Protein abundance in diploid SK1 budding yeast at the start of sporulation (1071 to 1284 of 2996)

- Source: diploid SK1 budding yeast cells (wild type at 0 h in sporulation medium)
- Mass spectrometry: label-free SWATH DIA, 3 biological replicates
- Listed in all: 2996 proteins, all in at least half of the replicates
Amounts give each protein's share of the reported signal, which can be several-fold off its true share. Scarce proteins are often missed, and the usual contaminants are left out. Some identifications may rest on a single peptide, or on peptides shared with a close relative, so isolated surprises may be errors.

Aldehyde dehydrogenase [NAD(P)+] 1 (ALD2): 95 ppm; c("YIL111W: 95 ppm; Proteasome subunit beta type-2 (PUP1): 94 ppm; Nucleoporin NUP57 (NUP57): 94 ppm; Mitogen-activated protein kinase HOG1 (HOG1): 94 ppm; Vacuolar protein 8 (VAC8): 94 ppm; Uridylate kinase (URA6): 94 ppm; Protein MRH1 (MRH1): 93 ppm; Mitochondrial distribution and morphology protein 38 (MDM38): 92 ppm; Large ribosomal subunit protein bL19m (IMG1): 92 ppm; RNA-binding protein SGN1 (SGN1): 92 ppm; ADP-ribosylation factor 2 (ARF2): 92 ppm; Nucleoporin SEH1 (SEH1): 92 ppm; Transmembrane E3 ubiquitin-protein ligase 1 (TUL1): 92 ppm; GTP-binding protein YPT52 (YPT52): 91 ppm; COX assembly mitochondrial protein 2 (CMC2): 91 ppm; Transcription factor SPN1 (SPN1): 91 ppm; NADH-cytochrome b5 reductase 1 (CBR1): 91 ppm; Superoxide dismutase 1 copper chaperone (CCS1): 91 ppm; Nucleolar GTP-binding protein 1 (NOG1): 90 ppm; Glycerol-1-phosphate phosphohydrolase 2 (GPP2): 90 ppm; Large ribosomal subunit protein eL31A (RPL31A): 90 ppm; Peroxisomal membrane protein LPX1 (LPX1): 90 ppm.
Protein GLC8 (GLC8): 90 ppm; RNA polymerase II nuclear localization protein IWR1 (IWR1): 90 ppm; Congo red hypersensitive protein 1 (CRH1): 90 ppm; DNA-directed RNA polymerase I subunit RPA135 (RPA135): 90 ppm; Outer spore wall protein LDS1 (LDS1): 90 ppm; Mitochondrial fission 1 protein (FIS1): 89 ppm; RNA-binding protein SRO9 (SRO9): 89 ppm; Hexaprenyl pyrophosphate synthase, mitochondrial (COQ1): 89 ppm; ADP-ribosylation factor 1 (ARF1): 89 ppm; NAD(P)H-hydrate epimerase (NNR1): 89 ppm; c("YDR135C: 89 ppm; Large ribosomal subunit protein mL40 (MRPL28): 89 ppm; NADPH-dependent methylglyoxal reductase GRE2 (GRE2): 88 ppm; Metacaspase-1 (MCA1): 88 ppm; Phosphorelay intermediate protein YPD1 (YPD1): 88 ppm; Glutathione S-transferase 1 (GTT1): 88 ppm; Serine/threonine-protein kinase RCK2 (RCK2): 88 ppm; c("YDR500C: 88 ppm; H/ACA ribonucleoprotein complex subunit CBF5 (CBF5): 88 ppm; Small ribosomal subunit protein uS5m (MRPS5): 88 ppm; Transcription elongation factor S-II (DST1): 88 ppm; Ubiquitin-conjugating enzyme E2 13 (UBC13): 88 ppm; Phosphoribomutase (PRM15): 88 ppm.
Inorganic pyrophosphatase, mitochondrial (PPA2): 87 ppm; Probable family 17 glucosidase SCW4 (SCW4): 87 ppm; Nicotinate-nucleotide pyrophosphorylase [carboxylating] (BNA6): 87 ppm; C-22 sterol desaturase ERG5 (ERG5): 87 ppm; Putative redox protein FMP46, mitochondrial (FMP46): 87 ppm; Protein THO1 (THO1): 87 ppm; ATP-dependent RNA helicase DBP1 (DBP1): 87 ppm; Large ribosomal subunit protein uL15m (MRPL10): 87 ppm; c("YBL056W: 87 ppm; Copper chaperone ATX1 (ATX1): 87 ppm; Ammonia transport outward protein 3 (ATO3): 87 ppm; c("YNL098C: 86 ppm; 2-isopropylmalate synthase 2, mitochondrial (LEU9): 86 ppm; Phosphatidylglycerol/phosphatidylinositol transfer protein (NPC2): 86 ppm; Reduced viability upon starvation protein 167 (RVS167): 86 ppm; Vacuolar protein-sorting-associated protein 46 (DID2): 86 ppm; Diphosphoinositol polyphosphate phosphohydrolase DDP1 (DDP1): 86 ppm; Cytochrome b-c1 complex subunit 10, mitochondrial (QCR10): 86 ppm; Vacuolar transporter chaperone complex subunit 2 (VTC2): 86 ppm; Glutaredoxin-8 (GRX8): 86 ppm; EKC/KEOPS complex subunit PCC1 (PCC1): 86 ppm; 5'-3' exoribonuclease 1 (XRN1): 86 ppm; F-actin-capping protein subunit beta (CAP2): 86 ppm.
Monoglyceride lipase (YJU3): 86 ppm; Pyruvate decarboxylase isozyme 3 (PDC6/PDC1): 86 ppm; Translocation protein SEC72 (SEC72): 86 ppm; Diphthine methyl ester synthase (DPH5): 85 ppm; Family of serine hydrolases 1 (FSH1): 85 ppm; Alanine/arginine aminopeptidase (AAP1): 85 ppm; DNA-binding protein RAP1 (RAP1): 85 ppm; Ribulose-phosphate 3-epimerase (RPE1): 85 ppm; MYG1 protein YER156C (YER156C): 84 ppm; Protein HIM1 (HIM1): 84 ppm; 5-aminolevulinate synthase, mitochondrial (HEM1): 84 ppm; Protein AIM7 (AIM7): 84 ppm; Small ribosomal subunit protein bS21m (MRP21): 84 ppm; [PIN+] prion protein RNQ1 (RNQ1): 84 ppm; Sodium/potassium exporting P-type ATPase 2 (ENA2): 84 ppm; Glucosamine 6-phosphate N-acetyltransferase (GNA1): 84 ppm; Protein ERP1 (ERP1): 84 ppm; Iron-sulfur cluster biogenesis chaperone, mitochondrial (SSQ1): 83 ppm; Oxysterol-binding protein homolog 7 (OSH7): 83 ppm; Carbon catabolite-derepressing protein kinase (SNF1): 83 ppm; Prefoldin subunit 3 (PAC10): 83 ppm; Methionine aminopeptidase 1 (MAP1): 82 ppm; Vacuolar-sorting protein SNF7 (SNF7): 82 ppm.
Translation initiation factor eIF2B subunit epsilon (GCD6): 82 ppm; Homoaconitase, mitochondrial (LYS4): 82 ppm; 6-phosphogluconolactonase-like protein 2 (SOL2): 82 ppm; c("UNDEF_SK1_214-1260: 82 ppm; Xylulose kinase (XKS1): 82 ppm; Oxygen-dependent coproporphyrinogen-III oxidase (HEM13): 82 ppm; c("YJR105W: 81 ppm; Importin subunit beta-1 (KAP95): 81 ppm; H/ACA ribonucleoprotein complex subunit NHP2 (NHP2): 81 ppm; Large ribosomal subunit protein eL36A (RPL36A): 81 ppm; Catalase T (CTT1): 81 ppm; ATP-dependent (S)-NAD(P)H-hydrate dehydratase (NNR2): 81 ppm; CTP synthase 2 (URA8): 81 ppm; Protein PBP4 (PBP4): 81 ppm; Translation machinery-associated protein 22 (TMA22): 80 ppm; Hsp70 nucleotide exchange factor FES1 (FES1): 80 ppm; Vacuolar transporter chaperone 3 complex subunit 3 (VTC3): 80 ppm; Malate synthase 2 (DAL7): 80 ppm; Medium-chain fatty acid ethyl ester synthase/esterase 2 (EHT1): 80 ppm; LSM complex subunit LSM4 (LSM4): 80 ppm; Exportin-1 (CRM1): 80 ppm; Large ribosomal subunit protein uL14m (MRPL38): 80 ppm; Ankyrin repeat-containing protein YGL242C (YGL242C): 79 ppm.
Small ribosomal subunit protein uS17m (MRPS17): 79 ppm; c("YFL034C-A: 79 ppm; Spore-specific protein YSW1 (YSW1): 79 ppm; Donuts protein 1 (DON1): 79 ppm; Monothiol glutaredoxin-3 (GRX3): 79 ppm; c("YDL134C: 79 ppm; Ferrochelatase, mitochondrial (HEM15): 78 ppm; Prolyl 3,4-dihydroxylase TPA1 (TPA1): 78 ppm; Uncharacterized glycosyl hydrolase YBR056W (YBR056W): 78 ppm; FK506-binding protein 4 (FPR4): 78 ppm; Lysophospholipase 1 (PLB1): 78 ppm; Repressible alkaline phosphatase (PHO8): 78 ppm; Mitochondrial distribution and morphology protein 35 (MDM35): 78 ppm; Large ribosomal subunit protein uL6A (RPL9A): 77 ppm; A-factor-processing enzyme (STE23): 77 ppm; Seventh homolog of septin 1 (SHS1): 77 ppm; c("YFR015C: 77 ppm; PMA1 stabilization in the Golgi protein 1 (PSG1): 77 ppm; Phosphomevalonate kinase (ERG8): 77 ppm; Small ribosomal subunit protein uS8m (MRPS8): 77 ppm; Outer mitochondrial transmembrane helix translocase (MSP1): 76 ppm; c("YBR054W: 76 ppm; Glycogen [starch] synthase isoform 1 (GSY1): 76 ppm.
Protein DAL82 (DAL82): 76 ppm; Homocitrate synthase, cytosolic isozyme (LYS20): 76 ppm; Large ribosomal subunit protein uL6m (MRPL6): 76 ppm; Mitochondrial protein PET191 (PET191): 76 ppm; Cytochrome c oxidase subunit 1 (COX1): 76 ppm; DNA-directed RNA polymerases I, II, and III subunit RPABC2 (RPO26): 76 ppm; Heme A synthase COX15 (COX15): 76 ppm; c("YBR082C: 76 ppm; Uncharacterized protein YLR257W (YLR257W): 75 ppm; Putative aldehyde dehydrogenase-like protein YHR039C (MSC7): 75 ppm; Signal recognition particle subunit SRP72 (SRP72): 75 ppm; Uncharacterized hydrolase YOR131C (YOR131C): 75 ppm; Chromatin structure-remodeling complex subunit RSC7 (NPL6): 75 ppm; Protein SLA2 (SLA2): 74 ppm; Succinate-semialdehyde dehydrogenase [NADP(+)] (UGA2): 74 ppm; Methylthioribose-1-phosphate isomerase (MRI1): 74 ppm; GTP cyclohydrolase 1 (FOL2): 74 ppm; Structural maintenance of chromosomes protein 3 (SMC3): 74 ppm; Meiosis-specific protein HOP1 (HOP1): 74 ppm; Glutathione synthetase GSH2 (GSH2): 74 ppm; RNA polymerase II transcriptional coactivator SUB1 (SUB1): 74 ppm; CAAX prenyl protease 1 (STE24): 73 ppm; Probable 26S proteasome regulatory subunit p27 (NAS2): 73 ppm.
Iron sulfur cluster assembly protein 1, mitochondrial (ISU1): 73 ppm; ATP-dependent RNA helicase HAS1 (HAS1): 73 ppm; Protein phosphatase 2C homolog 3 (PTC3): 73 ppm; Mitochondrial nuclease (NUC1): 73 ppm; Sulfite reductase [NADPH] subunit beta (MET5): 73 ppm; N-terminal acetyltransferase A complex catalytic subunit ARD1 (ARD1): 73 ppm; GTP:AMP phosphotransferase, mitochondrial (YER170W): 73 ppm; Signal recognition particle subunit SEC65 (SEC65): 73 ppm; Ribosome-recycling factor, mitochondrial (RRF1): 72 ppm; Trehalose synthase complex regulatory subunit TPS3 (TPS3): 72 ppm; Uncharacterized protein YDR391C (YDR391C): 72 ppm; RNA polymerase-associated protein LEO1 (LEO1): 72 ppm; NifU-like protein, mitochondrial (NFU1): 72 ppm; Ribosome assembly protein RRB1 (RRB1): 72 ppm; Succinate dehydrogenase assembly factor 2, mitochondrial (SDH5): 71 ppm; Inositol hexakisphosphate and diphosphoinositol-pentakisphosphate kinase (VIP1): 71 ppm; Uncharacterized membrane protein YPR027C (YPR027C): 71 ppm; Large ribosomal subunit protein mL38 (MRPL35): 71 ppm; c("YLR270W: 71 ppm; UPF0674 endoplasmic reticulum membrane protein YNR021W (YNR021W): 70 ppm; Transcription initiation factor TFIID subunit 14 (TAF14): 70 ppm; Ubiquitin carboxyl-terminal hydrolase 3 (UBP3): 70 ppm; Dolichyl-phosphate-mannose--protein mannosyltransferase 2 (PMT2): 70 ppm.
3-hydroxy-3-methylglutaryl-coenzyme A reductase 1 (HMG1): 70 ppm; Catabolic L-serine/threonine dehydratase (CHA1): 70 ppm; UBX domain-containing protein 4 (UBX4): 70 ppm; Hypoxanthine-guanine phosphoribosyltransferase (HPT1): 70 ppm; Meiotic mRNA stability protein kinase SSN3 (SSN3): 69 ppm; Large ribosomal subunit protein mL49 (IMG2): 69 ppm; Protein phosphatase 2C homolog 7, mitochondrial (PTC7): 69 ppm; Oxysterol-binding protein homolog 1 (SWH1): 69 ppm; Synaptonemal complex protein ZIP1 (ZIP1): 69 ppm; Ribonucleoprotein 1 (RNP1): 69 ppm; Probable dipeptidyl peptidase 3 (YOL057W): 69 ppm; Small ribosomal subunit protein uS11B (RPS14B): 69 ppm; Peroxisomal acyl-coenzyme A thioester hydrolase 1 (TES1): 69 ppm; Heat shock protein 42 (HSP42): 69 ppm; Protein HYM1 (HYM1): 69 ppm; Uncharacterized protein YLR361C-A (YLR361C-A): 68 ppm; Nucleolar protein NET1 (NET1): 68 ppm; Large ribosomal subunit protein eL21A (RPL21A): 68 ppm; EKC/KEOPS complex subunit GON7 (GON7): 68 ppm; Xanthine phosphoribosyltransferase 1 (XPT1): 68 ppm; c("YBR043C: 68 ppm; Chitin biosynthesis protein CHS5 (CHS5): 68 ppm; ADP-ribosylation factor-binding protein GGA1 (GGA1): 68 ppm.
Signal transduction protein MDG1 (MDG1): 67 ppm; Inosine triphosphate pyrophosphatase (HAM1): 67 ppm; Ubiquitin-conjugating enzyme variant MMS2 (MMS2): 67 ppm; Cytochrome b5 (CYB5): 67 ppm; Sporulation-specific protein 1 (SSP1): 67 ppm; Exosome complex component CSL4 (CSL4): 67 ppm; Protein disulfide isomerase MPD2 (MPD2): 67 ppm.